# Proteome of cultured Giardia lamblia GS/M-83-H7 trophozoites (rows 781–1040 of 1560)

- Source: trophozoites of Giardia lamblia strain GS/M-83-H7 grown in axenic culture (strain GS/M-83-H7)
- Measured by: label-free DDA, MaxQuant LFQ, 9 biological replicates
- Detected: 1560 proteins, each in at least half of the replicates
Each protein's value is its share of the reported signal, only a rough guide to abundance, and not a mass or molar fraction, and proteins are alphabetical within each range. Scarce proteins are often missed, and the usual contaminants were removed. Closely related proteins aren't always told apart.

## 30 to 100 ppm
- GL50803_10016
- GL50803_100906
- GL50803_101906
- GL50803_10299
- GL50803_103437
- GL50803_10521
- GL50803_10868
- GL50803_10870
- GL50803_10881
- GL50803_10882
- GL50803_10969
- GL50803_11105
- GL50803_11129
- GL50803_11164
- GL50803_111950
- GL50803_112885
- GL50803_114201
- GL50803_114776
- GL50803_11684
- GL50803_12224
- GL50803_13756
- GL50803_14583
- GL50803_14704
- GL50803_14895
- GL50803_14963
- GL50803_14971
- GL50803_15054
- GL50803_15397
- GL50803_15460
- GL50803_15514
- GL50803_15956
- GL50803_16034
- GL50803_16160
- GL50803_16279
- GL50803_16380
- GL50803_16567
- GL50803_16924
- GL50803_17000
- GL50803_17055
- GL50803_17096
- GL50803_17190
- GL50803_17277
- GL50803_17468
- GL50803_17483
- GL50803_2053
- GL50803_2098
- GL50803_21411
- GL50803_22855
- GL50803_23602
- GL50803_24451
- GL50803_24947
- GL50803_2732
- GL50803_3256
- GL50803_35428
- GL50803_3678
- GL50803_3934
- GL50803_4507
- GL50803_4767
- GL50803_5489
- GL50803_5795
- GL50803_6633
- GL50803_6939
- GL50803_7195
- GL50803_7522
- GL50803_7875
- GL50803_8405
- GL50803_8462
- GL50803_8556
- GL50803_86600
- GL50803_8745
- GL50803_87926
- GL50803_8854
- GL50803_8855
- GL50803_8917
- GL50803_8978
- GL50803_9011
- GL50803_9062
- GL50803_90710
- GL50803_9115
- GL50803_9117
- GL50803_91643
- GL50803_9183
- GL50803_9196
- GL50803_9270
- GL50803_9349
- GL50803_94117
- GL50803_9508
- GL50803_95192
- GL50803_96460
- GL50803_96818
- GL50803_9803
- GSB_10038 – Alpha-18 giardin
- GSB_101168 – Ankyrin repeat protein
- GSB_101810 – Phospholipid-transporting ATPase
- GSB_102455 – Kinesin motor domain protein
- GSB_104866 – CFA20 domain-containing protein
- GSB_10522 – SHIPPO repeat domain-containing protein
- GSB_10527 – Uncharacterized protein
- GSB_10577 – Nucleolar protein 56
- GSB_10608 – Uncharacterized protein
- GSB_10829 – Glucosamine-6-phosphate isomerase
- GSB_10881 – Putative WD-repeat family protein
- GSB_11364 – Serine/threonine protein kinase
- GSB_11397 – T-complex protein 1, beta subunit
- GSB_11434 – Proteasome component c3
- GSB_115159 – Phospholipase B-like
- GSB_115239 – Eukaryotic translation initiation factor 5B
- GSB_11867 – RIB43A family protein
- GSB_12091 – L-dopachrome isomerase
- GSB_12105 – Uncharacterized protein
- GSB_12162 – phenylalanine--tRNA ligase
- GSB_12223 – non-specific serine/threonine protein kinase
- GSB_12949 – Proteasome subunit beta
- GSB_13000 – Vacuolar ATP synthase subunit d
- GSB_13651 – Uncharacterized protein
- GSB_137698 – Putative WD-repeat family protein
- GSB_13914 – VID27 cytoplasmic protein
- GSB_14270 – Dynein light chain roadblock
- GSB_14341 – Chromosome segregation ATPase
- GSB_14392 – Metallo-beta-lactamase superfamily protein
- GSB_14497 – 26S Proteasome core subunit-alpha-7
- GSB_14661 – Serine/threonine protein kinase
- GSB_14748 – Tubulin family protein
- GSB_14971 – Chromosome segregation protein SMC
- GSB_14983 – Cathepsin L
- GSB_150029 – Uncharacterized protein
- GSB_150145 – Uncharacterized protein
- GSB_150185 – Uncharacterized protein
- GSB_150228 – Putative PX domain protein
- GSB_150322 – Variant-specific surface protein
- GSB_150616 – Vacuolar ATP synthase subunit E
- GSB_150696 – RRM domain-containing protein
- GSB_150782 – H/ACA ribonucleoprotein complex subunit
- GSB_150812 – RuvB-like helicase
- GSB_150854 – Ankyrin repeat protein
- GSB_150859 – Alpha-19 giardin
- GSB_15090 – L-serine dehydratase
- GSB_150996 – Uncharacterized protein
- GSB_15101 – Putative annexins family protein
- GSB_151030 – Ankyrin repeat protein
- GSB_151289 – Uncharacterized protein
- GSB_151461 – Putative Roadblock/LC7 domain protein
- GSB_15148 – Putative DnaJ domain protein
- GSB_151762 – UBX domain-containing protein
- GSB_151936 – Uncharacterized protein
- GSB_151988 – Mucin-like protein
- GSB_152059 – HEAT repeat-containing protein 1
- GSB_152063 – Ubiquitin-like domain-containing protein
- GSB_152153 – non-specific serine/threonine protein kinase
- GSB_152290 – Ankyrin repeat protein
- GSB_152431 – Uncharacterized protein
- GSB_152465 – Ankyrin repeat protein
- GSB_152561 – Variant-specific surface protein
- GSB_152580 – Arginase
- GSB_152621 – Uncharacterized protein
- GSB_152752 – Putative WD-repeat family protein
- GSB_152924 – Ankyrin repeat protein
- GSB_153206 – non-specific serine/threonine protein kinase
- GSB_153233 – Uncharacterized protein
- GSB_153435 – Uncharacterized protein
- GSB_153473 – Nucleoside phosphorylase superfamily protein
- GSB_153791 – Alpha-7.2 giardin
- GSB_153801 – Peroxiredoxin 1
- GSB_153930 – Variant-specific surface protein
- GSB_153947 – Putative YjgF, YER057c, UK114 family protein
- GSB_15397 – Cyclin-dependent protein kinase, CMGC CDK
- GSB_15398 – Molecular chaperones (DnaJ family)
- GSB_153991 – Putative peptidase domain protein
- GSB_154124 – Uncharacterized protein
- GSB_154155 – Dolichyl-diphosphooligosaccharide--protein glycosyltransferase subunit 1
- GSB_154174 – Variant-specific surface protein
- GSB_154282 – Uncharacterized protein
- GSB_154356 – dGTP triphosphohydrolase
- GSB_15472 – Uncharacterized protein
- GSB_154785 – EGF-like domain-containing protein
- GSB_155545 – 2,5-diketo-D-gluconic acid reductase
- GSB_15834 – Uncharacterized protein
- GSB_15871 – Serine carboxypeptidase
- GSB_16220 – Ankyrin repeat protein
- GSB_16235 – non-specific serine/threonine protein kinase
- GSB_16272 – Serine/threonine-protein kinase NEK
- GSB_16311 – Centromere/microtubule binding protein cbf5
- GSB_16435 – Ankyrin repeat protein
- GSB_16507 – Tail specific protease domain-containing protein
- GSB_16521 – Alpha-snap
- GSB_16540 – Growth-arrest specific micro-tubule binding protein GAS8
- GSB_16575 – ABC transporter family protein
- GSB_16729 – Uncharacterized protein
- GSB_16760 – phenylalanine--tRNA ligase
- GSB_16817 – Putative transglutaminase-like superfamily protein
- GSB_16924 – 20S proteasome core particle subunit alpha 1
- GSB_16945 – Kinesin-like protein
- GSB_16985 – Uncharacterized protein
- GSB_17096 – Uncharacterized protein
- GSB_17195 – NECAP PHear domain-containing protein
- GSB_17332 – Uncharacterized protein
- GSB_17393 – tyrosine--tRNA ligase
- GSB_17400 – Cyclin
- GSB_17483 – Chaperone protein dnaJ
- GSB_17578 – Ankyrin repeat protein
- GSB_1995 – Proteasome subunit beta
- GSB_21444 – Chromosome segregation protein SMC
- GSB_22204 – methionine--tRNA ligase
- GSB_23602 – 3'-phosphate/5'-hydroxy nucleic acid ligase
- GSB_23888 – Protein disulfide reductase, TlpA related family protein
- GSB_24321 – non-specific serine/threonine protein kinase
- GSB_24590 – Ankyrin repeat protein
- GSB_24662 – L-serine dehydratase
- GSB_2622 – MORN domain protein
- GSB_2661
- GSB_2970 – protein-synthesizing GTPase
- GSB_30476 – Long-chain-fatty-acid--CoA ligase
- GSB_32312 – Phosphoprotein phosphatase 2C, catalytic domain
- GSB_33166 – 19S/PA700 proteasome regulatory particle subunit Rpn1p/S1
- GSB_33218 – Putative WD-repeat family protein
- GSB_3409 – Viral A-type inclusion protein repeat protein
- GSB_3538 – Uncharacterized protein
- GSB_3570 – SSU ribosomal protein S28E
- GSB_3595
- GSB_3678 – Vacuolar ATP synthase subunit D
- GSB_40067 – N-acetyltransferase domain-containing protein
- GSB_40496 – Dynein heavy chain
- GSB_4079 – Serine/threonine-protein phosphatase 2A 55 kDa regulatory subunit B
- GSB_42285 – Dynein heavy chain
- GSB_4357 – Polynucleotide 3'-phosphatase / Polynucleotide 5'-hydroxy-kinase
- GSB_4507 – CTP synthase
- GSB_4590 – Uncharacterized protein
- GSB_4692 – Uncharacterized protein
- GSB_4912 – non-specific serine/threonine protein kinase
- GSB_5328 – AP complex subunit sigma
- GSB_5489 – Ankyrin repeat protein
- GSB_5604 – NAC-A/B domain-containing protein
- GSB_5649 – Alpha-10 giardin
- GSB_5800 – Putative lipid binding protein, start domain
- GSB_6289 – Protein disulfide reductase, TlpA-like family protein
- GSB_6436 – Hypoxanthine-guanine-xanthine phosphoribosyltransferase
- GSB_6563 – uracil phosphoribosyltransferase
- GSB_6939 – Putative WD-repeat family protein
- GSB_7082 – 40S ribosomal protein S21
- GSB_7350 – Uncharacterized protein
- GSB_7444 – UVR domain-containing protein
- GSB_7537 – Casein kinase I
- GSB_7962 – Proteasome component pre5
- GSB_8174 – Ankyrin repeat protein
- GSB_8329 – ESCRT-II complex subunit VPS25
- GSB_8426 – Radial spokehead-like protein
- GSB_8445 – non-specific serine/threonine protein kinase
- GSB_86600 – Methionine aminopeptidase 2
- GSB_86815 – Uncharacterized protein
- GSB_8708 – Protein Translation Initiation Factor 1A (IF-1A)
- GSB_8854 – Uncharacterized protein
- GSB_88556 – Ubiquitin thioesterase OTU
- GSB_8903 – Phospholipid-binding Copine Family Protein
- GSB_9058 – TAP42-like family protein
- GSB_90710 – Uncharacterized protein
- GSB_9348 – glutamine--tRNA ligase
- GSB_9421 – non-specific serine/threonine protein kinase
- GSB_9503 – Putative alpha/beta hydrolase fold family protein
- GSB_96818 – Nucleoside transporter
- GSB_9894 – EF-hand domain-containing protein